## Mus musculus Sorbs2, Sorbin and SH3 domain-containing protein 2 (entries 1 to 190 of 381)

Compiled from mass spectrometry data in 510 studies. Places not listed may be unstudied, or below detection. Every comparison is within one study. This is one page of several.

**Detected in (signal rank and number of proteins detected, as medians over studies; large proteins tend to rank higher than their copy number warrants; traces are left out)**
• mesangial cells	rank 32 of 3500 (1 study)
• glomeruli	rank 57 of 9700 (1 study)
• middle cerebral artery	rank 20 of 1100 (1 study)
• superior mesenteric artery	rank 39 of 2400 (1 study)
• small mesenteric artery	rank 26 of 1100 (1 study)
• aortic root	rank 63 of 2400 (1 study)
• circle of Willis	rank 84 of 4000 (1 study)
• reprogrammed hepatocytes	rank 100 of 3800 (1 study)
• kidney glomerulus	rank 170 of 8800 (1 study)
• orthotopic ovarian tumor	rank 71 of 930 (1 study)
• hepatoma cells	rank 220 of 8600 (1 study)
• cardiac outflow tract	rank 240 of 6200 (1 study)
• forebrain	rank 290 of 7600 (1 study)
• sublingual gland	rank 260 of 3900 (1 study)
• podocytes	rank 380 of 7400 (1 study)
• right atrium	rank 330 of 5500 (2 studies, 260 to 400)
• large intestine	rank 390 of 7300 (1 study)
• left atrium	rank 340 of 5300 (2 studies, 230 to 450)
• left ventricle	rank 340 of 4700 (6 studies, 290 to 520)
• heart left ventricle	rank 240 of 2200 (7 studies, 91 to 1000)
• heart	rank 310 of 3300 (39 studies, middle half 200 to 390)
• thoracic aorta	rank 350 of 4400 (2 studies, 350 to 360)
• heart infarct border zone	rank 310 of 2900 (1 study)
• embryonic heart ventricle	rank 130 of 500 (1 study)
• cerebral microvessels	rank 280 of 2300 (1 study)
• glomerulus	rank 390 of 4200 (5 studies, 210 to 680)
• AML12 cells	rank 460 of 5600 (2 studies)
• right ventricle	rank 430 of 4800 (4 studies, 330 to 620)
• spleen	rank 540 of 7500 (9 studies, middle half 300 to 610)
• submandibular gland	rank 400 of 3900 (1 study)
• pancreatic cancer cells	rank 540 of 7100 (1 study)
• renal proximal tubule cells	rank 300 of 2000 (1 study)
• small intestine	rank 510 of 6000 (2 studies, 240 to 790)
• prefrontal cortex	rank 500 of 5600 (4 studies, 360 to 550)
• pancreatic islets	rank 510 of 5700 (6 studies, 280 to 1000)
• brain endothelial cells	rank 380 of 3100 (7 studies, 120 to 450)
• aorta	rank 420 of 3600 (5 studies, 200 to 640)
• MIN6 cells	rank 540 of 5600 (2 studies, 510 to 570)
• aortic arch	rank 340 of 1900 (2 studies, 300 to 380)
• Hepa 1-6 cells	rank 690 of 7800 (1 study)
• cecum	rank 510 of 4200 (1 study)
• KP-1 cells	rank 480 of 3600 (1 study)
• cortical astrocytes	rank 490 of 3900 (2 studies, 310 to 670)
• colon (Mus musculus with Citrobacter rodentium)	rank 570 of 4700 (1 study)
• stomach	rank 740 of 7700 (3 studies, 400 to 1000)
• cardiomyocytes	rank 340 of 1600 (4 studies, 170 to 390)
• muscle	rank 530 of 3500 (2 studies, 420 to 640)
• gonadal adipose tissue	rank 740 of 6400 (1 study)
• tendon	rank 590 of 3600 (1 study)
• hepatocytes	rank 720 of 5300 (4 studies, 540 to 1900)
• spinal cord neural stem cells	rank 750 of 5400 (1 study)
• quadriceps muscle	rank 570 of 3100 (3 studies, 550 to 1000)
• primary hepatocytes	rank 720 of 4900 (2 studies, 490 to 960)
• nucleus pulposus	rank 700 of 4300 (1 study)
• flexor digitorum brevis muscle	rank 460 of 1700 (1 study)
• bEnd.3 cells	rank 830 of 5300 (2 studies, 720 to 930)
• LM3 cells	rank 870 of 5800 (1 study)
• glomerular endothelial cells	rank 720 of 4000 (1 study)
• KPK cells	rank 730 of 3700 (1 study)
• epididymal white adipose tissue	rank 920 of 5500 (4 studies, 600 to 1500)
• colon	rank 720 of 3300 (12 studies, middle half 510 to 920)
• kidney cortex	rank 560 of 1800 (1 study)
• cochlea	rank 480 of 1300 (1 study)
• small cell lung cancer cells	rank 1000 of 5700 (1 study)
• muscle-tendon junction	rank 810 of 3400 (1 study)
• diaphragm	rank 1100 of 6100 (1 study)
• sciatic nerve	rank 1100 of 6400 (5 studies, 1100 to 1300)
• cortico-hippocampal neurons	rank 880 of 3800 (1 study)
• B16-F10 cells	rank 1200 of 7400 (1 study)
• gastrocnemius muscle	rank 850 of 3400 (5 studies, 570 to 1400)
• frontal cortex	rank 1100 of 5400 (2 studies)
• calvarial osteoblasts	rank 1000 of 4800 (1 study)
• CLU177 cells	rank 960 of 4100 (1 study)
• iKras PDAC cells	rank 1100 of 5100 (1 study)
• thalamus	rank 1400 of 8800 (1 study)
• subcutaneous adipose tissue	rank 1200 of 6200 (2 studies, 940 to 1500)
• subcutaneous white adipose tissue	rank 1200 of 6100 (3 studies, 640 to 3200)
• kidney (Mus musculus with Mouse kidney parvovirus)	rank 700 of 2100 (1 study)
• intestinal crypts	rank 980 of 4100 (1 study)
• C2C12 myotubes	rank 940 of 3700 (4 studies, 400 to 1400)
• cerebral cortex	rank 1100 of 4800 (14 studies, middle half 500 to 1400)
• hippocampal neurons	rank 1300 of 7300 (2 studies, 620 to 2100)
• ovary	rank 1300 of 6900 (2 studies, 630 to 2000)
• mammary tumor cells	rank 830 of 2800 (2 studies, 690 to 980)
• astrocytes	rank 1300 of 6800 (2 studies, 89 to 2500)
• kidney medullary cells	rank 1000 of 4200 (1 study)
• lung adenocarcinoma cells	rank 1200 of 5500 (1 study)
• brain	rank 1200 of 5400 (39 studies, middle half 850 to 1500)
• dorsal root ganglion	rank 1500 of 7900 (3 studies, 1000 to 2000)
• rectus femoris muscle	rank 910 of 2700 (1 study)
• spinal cord	rank 1300 of 5300 (2 studies, 420 to 2100)
• muscle stem cells	rank 1300 of 5900 (2 studies, 1200 to 1500)
• RIL-175 cells	rank 770 of 1900 (1 study)
• visceral adipose tissue	rank 1400 of 6300 (2 studies, 560 to 2200)
• intestinal smooth muscle	rank 560 of 960 (1 study)
• adipose tissue	rank 1400 of 6500 (1 study)
• medial prefrontal cortex	rank 920 of 2400 (1 study)
• prostate	rank 1100 of 3100 (2 studies, 1000 to 1100)
• cortical neurons	rank 1400 of 5500 (7 studies, 630 to 3000)
• liver	rank 1400 of 5100 (78 studies, middle half 1100 to 1800)
• heart endothelial cells	rank 550 of 820 (1 study)
• intestinal organoids	rank 1400 of 5300 (2 studies, 860 to 2000)
• lung tumor	rank 1300 of 4400 (1 study)
• pancreas	rank 1700 of 7400 (2 studies, 1500 to 1900)
• kidney	rank 1500 of 5500 (22 studies, middle half 1200 to 2000)
• paw skin	rank 1700 of 6900 (2 studies, 1300 to 2100)
• extensor digitorum longus muscle	rank 1200 of 3400 (2 studies, 930 to 1500)
• embryonic fibroblasts	rank 1600 of 5500 (7 studies, 990 to 5400)
• colon epithelium (Mus musculus with Citrobacter rodentium)	rank 1700 of 6300 (1 study)
• skeletal muscle	rank 1300 of 3600 (11 studies, middle half 1000 to 1700)
• intestinal epithelial cells	rank 1800 of 7300 (1 study)
• intestinal crypt (Paneth cell-enriched)	rank 680 of 1000 (1 study)
• intestine	rank 1900 of 7600 (3 studies, 100 to 2200)
• striatum	rank 1600 of 5700 (7 studies, 540 to 2500)
• pancreatic cancer organoids	rank 1600 of 5100 (1 study)
• soleus muscle	rank 1400 of 4200 (7 studies, 860 to 1700)
• cecal submucosal edema	rank 1000 of 2100 (1 study)
• hippocampus	rank 1500 of 4300 (36 studies, middle half 1300 to 1800)
• cultured hippocampal neurons	rank 1500 of 4400 (1 study)
• embryo head	rank 1900 of 7400 (1 study)
• retina	rank 1500 of 4500 (10 studies, middle half 1000 to 2400)
• dentate gyrus	rank 1400 of 3800 (2 studies, 1100 to 1700)
• distal colon	rank 1800 of 6000 (1 study)
• hypothalamus	rank 1800 of 6200 (6 studies, 1600 to 3300)
• neural retina	rank 1900 of 6200 (2 studies, 1700 to 2000)
• brown adipose tissue	rank 1700 of 5300 (6 studies, 1300 to 2900)
• cortex	rank 1400 of 3400 (4 studies, 1100 to 3800)
• mixed forebrain culture	rank 1400 of 3300 (1 study)
• kidney abscess (Mus musculus with Staphylococcus aureus)	rank 1100 of 2100 (1 study)
• cortical cultures	rank 1300 of 2700 (2 studies, 600 to 1900)
• neocortex	rank 1800 of 5100 (1 study)
• mIMCD-3 cells	rank 1800 of 5100 (2 studies, 1500 to 2100)
• embryonic cerebral cortex	rank 2000 of 6200 (2 studies, 1900 to 2000)
• abscess interface (Mus musculus with Staphylococcus aureus)	rank 1200 of 2200 (1 study)
• cortical neurons (Mus musculus with West Nile virus)	rank 1800 of 4800 (1 study)
• peripheral nerve	rank 1400 of 2900 (1 study)
• pericytes	rank 1800 of 5000 (1 study)
• late 2-cell embryo	rank 1900 of 5200 (2 studies, 1500 to 2300)
• late 1-cell embryo	rank 1900 of 5200 (2 studies, 1600 to 2200)
• granulosa cells	rank 1500 of 3200 (1 study)
• MII oocytes	rank 2000 of 5200 (2 studies, 1600 to 2400)
• proximal colon	rank 2200 of 5900 (1 study)
• jejunum	rank 2100 of 5400 (3 studies, 870 to 2300)
• tibialis anterior muscle	rank 1400 of 2400 (2 studies, 1200 to 1500)
• mini-oocytes	rank 2200 of 6000 (1 study)
• full-grown oocytes	rank 1900 of 4200 (1 study)
• kidney tubules	rank 2300 of 6100 (2 studies, 2100 to 2500)
• hippocampal graft (Homo sapiens with Mus musculus)	rank 2600 of 7600 (1 study)
• midbrain	rank 2100 of 5100 (1 study)
• C2C12 cells	rank 2600 of 7200 (1 study)
• colon epithelial cells	rank 2400 of 5800 (4 studies, 640 to 3000)
• mammary xenograft tumor (Homo sapiens with Mus musculus)	rank 2800 of 8100 (1 study)
• ileum	rank 2000 of 3800 (2 studies, 800 to 3200)
• microglia	rank 2400 of 5700 (6 studies, 1300 to 3900)
• cortical cultures (Mus musculus with Human alphaherpesvirus 1)	rank 2100 of 4100 (1 study)
• pancreatic epithelial cells	rank 2400 of 5400 (1 study)
• Paneth cells (Mus musculus with Salmonella enterica)	rank 2300 of 4600 (1 study)
• oocytes	rank 2000 of 3700 (3 studies, 970 to 2300)
• cerebellum	rank 2700 of 6000 (7 studies, 1400 to 3900)
• Paneth cells	rank 2400 of 4600 (1 study)
• primary myoblasts	rank 2800 of 6000 (1 study)
• fibroblasts	rank 3200 of 7900 (1 study)
• nucleus accumbens	rank 2200 of 3600 (2 studies, 1300 to 3100)
• forepaw	rank 2200 of 3500 (1 study)
• GT1-7 cells	rank 2500 of 4200 (1 study)
• neuroblastoma tumor	rank 3600 of 8200 (2 studies, 3200 to 4000)
• NIH-3T3 cells	rank 3300 of 6800 (1 study)
• lung	rank 3500 of 7400 (8 studies, middle half 2600 to 4100)
• testis	rank 3500 of 7200 (5 studies, 2500 to 4200)
• inhibitory forebrain neurons	rank 2500 of 3800 (1 study)
• primary neurons	rank 4300 of 9200 (1 study)
• cultured microglia	rank 4000 of 7000 (1 study)
• bone marrow	rank 4200 of 7600 (2 studies, 3100 to 5300)
• spinal cord stem cell cultures	rank 4300 of 7700 (1 study)
• gonadal white adipocytes	rank 5200 of 7600 (1 study)

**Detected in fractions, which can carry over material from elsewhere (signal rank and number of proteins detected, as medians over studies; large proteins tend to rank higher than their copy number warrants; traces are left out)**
• prostate dorsolateral lobe, extracellular matrix	rank 100 of 1200 (1 study)
• heart left ventricle, soluble fraction	rank 220 of 3800 (1 study)
• heart, decellularized extracellular matrix	rank 190 of 2600 (1 study)
• astrocytes, culture medium	rank 280 of 3400 (1 study)
• heart, membranes	rank 370 of 4900 (1 study)
• iKras PDAC cells, OOPS organic phase	rank 270 of 2600 (1 study)
• brain and spinal cord, myelin	rank 420 of 4400 (1 study)
• brain, membranes	rank 410 of 3900 (3 studies, 360 to 1100)
• cerebral cortex, synaptoneurosomes	rank 490 of 5500 (2 studies, 330 to 650)
• prefrontal cortex, synaptic membranes	rank 400 of 3100 (1 study)
• liver, extracellular matrix	rank 400 of 2800 (1 study)
• spinal cord, insoluble fraction	rank 470 of 3800 (1 study)
• spleen, integral membranes	rank 360 of 2200 (1 study)
• iKras PDAC cells, RNA-bound proteins (OOPS interface)	rank 360 of 2200 (1 study)
• C2C12 cells, nucleus	rank 670 of 5800 (1 study)